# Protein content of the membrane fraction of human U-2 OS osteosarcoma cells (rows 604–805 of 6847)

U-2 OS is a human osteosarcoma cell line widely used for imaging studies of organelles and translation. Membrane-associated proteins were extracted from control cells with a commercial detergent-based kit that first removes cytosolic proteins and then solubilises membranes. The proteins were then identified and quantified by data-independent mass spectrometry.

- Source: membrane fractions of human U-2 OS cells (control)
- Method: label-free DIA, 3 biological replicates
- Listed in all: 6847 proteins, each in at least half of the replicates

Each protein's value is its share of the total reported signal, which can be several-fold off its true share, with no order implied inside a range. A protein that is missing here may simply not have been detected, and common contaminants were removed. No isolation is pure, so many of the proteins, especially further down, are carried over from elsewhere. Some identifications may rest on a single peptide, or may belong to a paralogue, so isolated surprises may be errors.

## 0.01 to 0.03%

| gene | accession | protein | usual location |
| --- | --- | --- | --- |
| AARS2 | Q5JTZ9 | Alanine--tRNA ligase, mitochondrial | mitochondrion |
| ACAA1 | P09110 | 3-ketoacyl-CoA thiolase, peroxisomal | peroxisome |
| ACAD9 | Q9H845 | Complex I assembly factor ACAD9, mitochondrial | mitochondrion |
| ACIN1 | Q9UKV3 | Apoptotic chromatin condensation inducer in the nucleus | nucleus and nucleoplasm |
| ACLY | P53396 | ATP-citrate synthase | cytoplasm and cytosol |
| ACOX1 | Q15067 | Peroxisomal acyl-coenzyme A oxidase 1 | peroxisome |
| ACTR3 | P61158 | Actin-related protein 3 | cytoplasm and cytoskeleton |
| AK4 | P27144 | Adenylate kinase 4, mitochondrial | mitochondrion |
| ALDOC | P09972 | Fructose-bisphosphate aldolase C |  |
| AP2A1 | O95782 | AP-2 complex subunit alpha-1 | cell membrane and membrane |
| ARPC4 | P59998 | Actin-related protein 2/3 complex subunit 4 | cytoplasm and cytoskeleton |
| ATL1 | Q8WXF7 | Atlastin-1 | endoplasmic reticulum and Golgi |
| ATL2 | Q8NHH9 | Atlastin-2 | endoplasmic reticulum |
| ATP5MG | O75964 | ATP synthase F(0) complex subunit g, mitochondrial | mitochondrion |
| ATP5PB | P24539 | ATP synthase peripheral stalk subunit b, mitochondrial | mitochondrion |
| ATP5PD | O75947 | ATP synthase peripheral stalk subunit d, mitochondrial | mitochondrion |
| BAG2 | O95816 | BAG family molecular chaperone regulator 2 |  |
| BAX | Q07812 | Apoptosis regulator BAX | mitochondrion and cytoplasm |
| BCAT2 | O15382 | Branched-chain-amino-acid aminotransferase, mitochondrial | mitochondrion |
| BCS1L | Q9Y276 | Mitochondrial chaperone BCS1 | mitochondrion |
| BUB3 | O43684 | Mitotic checkpoint protein BUB3 | nucleus and chromosome |
| CAD | P27708 | Multifunctional protein CAD | cytoplasm and nucleus |
| CALD1 | Q05682 | Caldesmon | cytoplasm and cytoskeleton |
| CAPZA2 | P47755 | F-actin-capping protein subunit alpha-2 |  |
| CAT | P04040 | Catalase | peroxisome |
| CCAR1 | Q8IX12 | Cell division cycle and apoptosis regulator protein 1 | cytoplasm and perinuclear region |
| CD59 | P13987 | CD59 glycoprotein | cell membrane and secreted |
| CD63 | P08962 | CD63 antigen | cell membrane and lysosome |
| CDC5L | Q99459 | Cell division cycle 5-like protein | nucleus and cytoplasm |
| CDK2 | P24941 | Cyclin-dependent kinase 2 | cytoplasm and cytoskeleton |
| CLIC1 | O00299 | Chloride intracellular channel protein 1 | nucleus and cytoplasm |
| COLGALT1 | Q8NBJ5 | Procollagen galactosyltransferase 1 | endoplasmic reticulum |
| COX5A | P20674 | Cytochrome c oxidase subunit 5A, mitochondrial | mitochondrion |
| CPA4 | Q9UI42 | Carboxypeptidase A4 | secreted |
| CPS1 | P31327 | Carbamoyl-phosphate synthase [ammonia], mitochondrial | mitochondrion and nucleus |
| CPSF6 | Q16630 | Cleavage and polyadenylation specificity factor subunit 6 | nucleus and nucleoplasm |
| CTNND1 | O60716 | Catenin delta-1 | cell junction and adherens junction |
| CYB5A | P00167 | Cytochrome b5 | endoplasmic reticulum and microsome membrane |
| DAD1 | P61803 | Dolichyl-diphosphooligosaccharide--protein glycosyltransferase subunit DAD1 | endoplasmic reticulum |
| DAGLB | Q8NCG7 | Diacylglycerol lipase-beta | cell membrane |
| DARS2 | Q6PI48 | Aspartate--tRNA ligase, mitochondrial | mitochondrion |
| DIABLO | Q9NR28 | Diablo IAP-binding mitochondrial protein | mitochondrion and cytoplasm |
| EBP | Q15125 | 3-beta-hydroxysteroid-Delta(8),Delta(7)-isomerase | endoplasmic reticulum and nucleus |
| ECI2 | O75521 | Enoyl-CoA delta isomerase 2 | mitochondrion and peroxisome |
| EEF1B2 | P24534 | Elongation factor 1-beta |  |
| EFTUD2 | Q15029 | 116 kDa U5 small nuclear ribonucleoprotein component | nucleus |
| EIF4A3 | P38919 | Eukaryotic initiation factor 4A-III | nucleus and cytoplasm |
| EMC1 | Q8N766 | ER membrane protein complex subunit 1 | endoplasmic reticulum |
| EPHB2 | P29323 | Ephrin type-B receptor 2 | cell membrane and cell projection |
| ERBIN | Q96RT1 | Erbin | cell junction and hemidesmosome |
| EXOSC9 | Q06265 | Exosome complex component RRP45 | cytoplasm and nucleus |
| FKBP9 | O95302 | Peptidyl-prolyl cis-trans isomerase FKBP9 | endoplasmic reticulum |
| FSCN1 | Q16658 | Fascin | cytoplasm and cytosol |
| GATD3 | P0DPI2 | Glutamine amidotransferase-like class 1 domain-containing protein 3, mitochondrial | mitochondrion |
| GDI2 | P50395 | Rab GDP dissociation inhibitor beta | cytoplasm and membrane |
| GLO1 | Q04760 | Lactoylglutathione lyase |  |
| GLRX5 | Q86SX6 | Glutaredoxin-related protein 5, mitochondrial | mitochondrion |
| GNA11 | P29992 | Guanine nucleotide-binding protein subunit alpha-11 | cell membrane and cytoplasm |
| GNA13 | Q14344 | Guanine nucleotide-binding protein subunit alpha-13 | cell membrane and melanosome |
| GNB1 | P62873 | Guanine nucleotide-binding protein G(I)/G(S)/G(T) subunit beta-1 |  |
| GNL3 | Q9BVP2 | Guanine nucleotide-binding protein-like 3 | nucleus and nucleolus |
| GPRC5A | Q8NFJ5 | Retinoic acid-induced protein 3 | cell membrane and cytoplasmic vesicle membrane |
| GRHPR | Q9UBQ7 | Glyoxylate reductase/hydroxypyruvate reductase |  |
| GSTK1 | Q9Y2Q3 | Glutathione S-transferase kappa 1 | peroxisome |
| GTPBP4 | Q9BZE4 | GTP-binding protein 4 | nucleus and nucleolus |
| H2AC4/H2AC11/H2AC7/… | P04908 | Histone H2A type 1-B/E | nucleus and chromosome |
| HDHD5 | Q9BXW7 | Haloacid dehalogenase-like hydrolase domain-containing 5 |  |
| HEATR1 | Q9H583 | HEAT repeat-containing protein 1 | nucleus and nucleolus |
| HEXA | P06865 | Beta-hexosaminidase subunit alpha | lysosome |
| HIBCH | Q6NVY1 | 3-hydroxyisobutyryl-CoA hydrolase, mitochondrial | mitochondrion |
| HLA-C | P10321 | HLA class I histocompatibility antigen, C alpha chain | cell membrane and endoplasmic reticulum |
| HMOX2 | P30519 | Heme oxygenase 2 | microsome membrane and endoplasmic reticulum |
| HNRNPA0 | Q13151 | Heterogeneous nuclear ribonucleoprotein A0 | nucleus |
| HNRNPA3 | P51991 | Heterogeneous nuclear ribonucleoprotein A3 | nucleus |
| HNRNPH3 | P31942 | Heterogeneous nuclear ribonucleoprotein H3 | nucleus |
| HSD17B12 | Q53GQ0 | Very-long-chain 3-oxoacyl-CoA reductase | endoplasmic reticulum |
| HSPA13 | P48723 | Heat shock 70 kDa protein 13 | microsome and endoplasmic reticulum |
| IDH3B | O43837 | Isocitrate dehydrogenase [NAD] subunit beta, mitochondrial | mitochondrion |
| IDH3G | P51553 | Isocitrate dehydrogenase [NAD] subunit gamma, mitochondrial | mitochondrion |
| IGF2R | P11717 | Cation-independent mannose-6-phosphate receptor | Golgi and endosome membrane |
| IPO5 | O00410 | Importin-5 | cytoplasm and nucleus |
| ITGA3 | P26006 | Integrin alpha-3 | cell membrane and cell projection |
| ITGA5 | P08648 | Integrin alpha-5 | cell membrane and cell junction |
| LAMB1 | P07942 | Laminin subunit beta-1 | secreted and extracellular space |
| LAMC1 | P11047 | Laminin subunit gamma-1 | secreted and extracellular space |
| LARP4 | Q71RC2 | La-related protein 4 | cytoplasm and stress granule |
| LMAN1 | P49257 | Protein ERGIC-53 | endoplasmic reticulum and Golgi |
| LRP1 | Q07954 | Prolow-density lipoprotein receptor-related protein 1 | cell membrane and membrane |
| LSR | Q86X29 | Lipolysis-stimulated lipoprotein receptor | cell membrane and cell junction |
| LYPLA1 | O75608 | Acyl-protein thioesterase 1 | cytoplasm and cell membrane |
| MAGEC1 | O60732 | Melanoma-associated antigen C1 | cytoplasm |
| MBD3 | O95983 | Methyl-CpG-binding domain protein 3 | nucleus and chromosome |
| MCM4 | P33991 | DNA replication licensing factor MCM4 | nucleus and chromosome |
| MCM5 | P33992 | DNA replication licensing factor MCM5 | nucleus and chromosome |
| MCM7 | P33993 | DNA replication licensing factor MCM7 | nucleus and chromosome |
| ME2 | P23368 | NAD-dependent malic enzyme, mitochondrial | mitochondrion |
| MKI67 | P46013 | Proliferation marker protein Ki-67 | chromosome and nucleus |
| MOB4 | Q9Y3A3 | MOB-like protein phocein | cytoplasm and perinuclear region |
| MRPL28 | Q13084 | Large ribosomal subunit protein bL28m | mitochondrion |
| MRPL37 | Q9BZE1 | Large ribosomal subunit protein mL37 | mitochondrion |
| MRPL45 | Q9BRJ2 | Large ribosomal subunit protein mL45 | mitochondrion |
| MRPS21 | P82921 | Small ribosomal subunit protein bS21m | mitochondrion |
| MRPS22 | P82650 | Small ribosomal subunit protein mS22 | mitochondrion |
| MRPS28 | Q9Y2Q9 | Small ribosomal subunit protein bS1m | mitochondrion |
| MRPS7 | Q9Y2R9 | Small ribosomal subunit protein uS7m | mitochondrion |
| MSH2 | P43246 | DNA mismatch repair protein Msh2 | nucleus and chromosome |
| MT-ATP6 | P00846 | ATP synthase F(0) complex subunit a | mitochondrion |
| MYH10 | P35580 | Myosin-10 | cell projection and lamellipodium |
| NACA | E9PAV3 | Nascent polypeptide-associated complex subunit alpha, muscle-specific form | cytoplasm and nucleus |
| NCAM1 | P13591 | Neural cell adhesion molecule 1 | cell membrane and secreted |
| NDUFA5 | Q16718 | NADH dehydrogenase [ubiquinone] 1 alpha subcomplex subunit 5 | mitochondrion |
| NDUFS3 | O75489 | NADH dehydrogenase [ubiquinone] iron-sulfur protein 3, mitochondrial | mitochondrion |
| NENF | Q9UMX5 | Neudesin | secreted and extracellular space |
| NIPSNAP1 | Q9BPW8 | Protein NipSnap homolog 1 | mitochondrion |
| NLN | Q9BYT8 | Neurolysin, mitochondrial | mitochondrion and cytoplasm |
| NOC2L | Q9Y3T9 | Nucleolar complex protein 2 homolog | nucleus and nucleoplasm |
| NSF | P46459 | Vesicle-fusing ATPase | cytoplasm |
| NUCB1 | Q02818 | Nucleobindin-1 | Golgi and cytoplasm |
| NUDT21 | O43809 | Cleavage and polyadenylation specificity factor subunit 5 | nucleus and cytoplasm |
| NUP133 | Q8WUM0 | Nuclear pore complex protein Nup133 | nucleus and nuclear pore complex |
| NUP188 | Q5SRE5 | Nucleoporin NUP188 | nucleus and nuclear pore complex |
| NUP54 | Q7Z3B4 | Nucleoporin p54 | nucleus and nuclear pore complex |
| NUP93 | Q8N1F7 | Nuclear pore complex protein Nup93 | nucleus and nuclear pore complex |
| P3H3 | Q8IVL6 | Prolyl 3-hydroxylase 3 | endoplasmic reticulum |
| PA2G4 | Q9UQ80 | Proliferation-associated protein 2G4 | cytoplasm and nucleus |
| PALLD | Q8WX93 | Palladin | cytoplasm and cytoskeleton |
| PARP1 | P09874 | Poly [ADP-ribose] polymerase 1 | chromosome and nucleus |
| PLA2G15 | Q8NCC3 | Lysosomal phospholipase A and acyltransferase | lysosome and secreted |
| PLOD2 | O00469 | Procollagen-lysine,2-oxoglutarate 5-dioxygenase 2 | rough endoplasmic reticulum membrane |
| PLOD3 | O60568 | Multifunctional procollagen lysine hydroxylase and glycosyltransferase LH3 | rough endoplasmic reticulum and endoplasmic reticulum |
| PMPCB | O75439 | Mitochondrial-processing peptidase subunit beta | mitochondrion |
| POLDIP2 | Q9Y2S7 | Polymerase delta-interacting protein 2 | mitochondrion and nucleus |
| PRMT1 | Q99873 | Protein arginine N-methyltransferase 1 | nucleus and nucleoplasm |
| PVR | P15151 | Poliovirus receptor | cell membrane and secreted |
| PYCR1 | P32322 | Pyrroline-5-carboxylate reductase 1, mitochondrial | mitochondrion |
| QARS1 | P47897 | Glutamine--tRNA ligase | cytoplasm and cytosol |
| RAB34 | Q9BZG1 | Ras-related protein Rab-34 | cytoplasm and Golgi |
| RAB8B | Q92930 | Ras-related protein Rab-8B | cell membrane and cytoplasmic vesicle |
| RBM39 | Q14498 | RNA-binding protein 39 | nucleus |
| RBMX | P38159 | RNA-binding motif protein, X chromosome | nucleus |
| RNFT1 | Q5M7Z0 | E3 ubiquitin-protein ligase RNFT1 | endoplasmic reticulum |
| RNMT | O43148 | mRNA cap guanine-N(7) methyltransferase | nucleus |
| RPL13A | P40429 | Large ribosomal subunit protein uL13 | cytoplasm |
| RPL17 | P18621 | Large ribosomal subunit protein uL22 | cytoplasm |
| RPL3 | P39023 | Large ribosomal subunit protein uL3 | nucleus and nucleolus |
| RPL34 | P49207 | Large ribosomal subunit protein eL34 | cytoplasm and cytosol |
| RPS15A | P62244 | Small ribosomal subunit protein uS8 | cytoplasm and nucleus |
| RPS23 | P62266 | Small ribosomal subunit protein uS12 | cytoplasm and cytosol |
| RRP12 | Q5JTH9 | RRP12-like protein | nucleus and nucleolus |
| RTN3 | O95197 | Reticulon-3 | endoplasmic reticulum and Golgi |
| S100A11 | P31949 | Protein S100-A11 | cytoplasm and nucleus |
| SAR1A | Q9NR31 | Small COPII coat GTPase SAR1A | endoplasmic reticulum and Golgi |
| SCOC | Q9UIL1 | Short coiled-coil protein | Golgi and cytoplasm |
| SEC23A | Q15436 | Protein transport protein Sec23A | cytoplasmic vesicle and copii-coated vesicle membrane |
| SELENOF | O60613 | Selenoprotein F | endoplasmic reticulum |
| SF1 | Q15637 | Splicing factor 1 | nucleus |
| SF3B2 | Q13435 | Splicing factor 3B subunit 2 | nucleus |
| SF3B3 | Q15393 | Splicing factor 3B subunit 3 | nucleus |
| SF3B6 | Q9Y3B4 | Splicing factor 3B subunit 6 | nucleus |
| SFXN1 | Q9H9B4 | Sideroflexin-1 | mitochondrion |
| SLC12A7 | Q9Y666 | Solute carrier family 12 member 7 | cell membrane |
| SLC25A6 | P12236 | ADP/ATP translocase 3 | mitochondrion and membrane |
| SLC7A1 | P30825 | High affinity cationic amino acid transporter 1 | cell membrane |
| SNAP29 | O95721 | Synaptosomal-associated protein 29 | cytoplasm and Golgi |
| SNRNP70 | P08621 | U1 small nuclear ribonucleoprotein 70 kDa | nucleus and nucleoplasm |
| SNRPA | P09012 | U1 small nuclear ribonucleoprotein A | nucleus |
| SNRPD2 | P62316 | Small nuclear ribonucleoprotein Sm D2 | cytoplasm and cytosol |
| SNRPGP15 | A8MWD9 | Putative small nuclear ribonucleoprotein G-like protein 15 | nucleus |
| SOD1 | P00441 | Superoxide dismutase [Cu-Zn] | cytoplasm and nucleus |
| SPARC | P09486 | SPARC | secreted and extracellular space |
| SPCS3 | P61009 | Signal peptidase complex subunit 3 | endoplasmic reticulum |
| SPRYD4 | Q8WW59 | SPRY domain-containing protein 4 |  |
| SSB | P05455 | Lupus La protein | nucleus |
| STMN1 | P16949 | Stathmin | cytoplasm and cytoskeleton |
| STT3B | Q8TCJ2 | Dolichyl-diphosphooligosaccharide--protein glycosyltransferase subunit STT3B | endoplasmic reticulum |
| SUCLA2 | Q9P2R7 | Succinate--CoA ligase [ADP-forming] subunit beta, mitochondrial | mitochondrion |
| SUMO2 | P61956 | Small ubiquitin-related modifier 2 | nucleus and pml body |
| TAP1 | Q03518 | Antigen peptide transporter 1 | endoplasmic reticulum |
| TBRG4 | Q969Z0 | FAST kinase domain-containing protein 4 | mitochondrion |
| THOC1 | Q96FV9 | THO complex subunit 1 | nucleus and nucleoplasm |
| THOC6 | Q86W42 | THO complex subunit 6 | nucleus |
| TM9SF3 | Q9HD45 | Transmembrane 9 superfamily member 3 | membrane |
| TMED7 | Q9Y3B3 | Transmembrane emp24 domain-containing protein 7 | endoplasmic reticulum and Golgi |
| TMX3 | Q96JJ7 | Protein disulfide-isomerase TMX3 | endoplasmic reticulum |
| TOR1AIP1 | Q5JTV8 | Torsin-1A-interacting protein 1 | nucleus |
| TPM1 | P09493 | Tropomyosin alpha-1 chain | cytoplasm and cytoskeleton |
| TRIM28 | Q13263 | Transcription intermediary factor 1-beta | nucleus |
| TXN | P10599 | Thioredoxin | nucleus and cytoplasm |
| TYMS | P04818 | Thymidylate synthase | nucleus and cytoplasm |
| U2AF2 | P26368 | Splicing factor U2AF 65 kDa subunit | nucleus |
| UBE2I | P63279 | SUMO-conjugating enzyme UBC9 | nucleus and cytoplasm |
| UQCC1 | Q9NVA1 | Ubiquinol-cytochrome c reductase complex assembly factor 1 | mitochondrion and cytoplasmic vesicle |
| UQCR10 | Q9UDW1 | Cytochrome b-c1 complex subunit 9 | mitochondrion |
| UQCRH | P07919 | Cytochrome b-c1 complex subunit 6, mitochondrial | mitochondrion |
| UTP14A | Q9BVJ6 | U3 small nucleolar RNA-associated protein 14 homolog A | nucleus and nucleolus |
| VAMP7 | P51809 | Vesicle-associated membrane protein 7 | cytoplasmic vesicle and secretory vesicle membrane |
| WDR36 | Q8NI36 | WD repeat-containing protein 36 | nucleus and nucleolus |
| XPO1 | O14980 | Exportin-1 | cytoplasm and nucleus |
| XRN2 | Q9H0D6 | 5'-3' exoribonuclease 2 | nucleus and nucleolus |
| YARS2 | Q9Y2Z4 | Tyrosine--tRNA ligase, mitochondrial | mitochondrion |
| YES1 | P07947 | Tyrosine-protein kinase Yes | cell membrane and cytoplasm |
| ZMPSTE24 | O75844 | CAAX prenyl protease 1 homolog | endoplasmic reticulum and nucleus |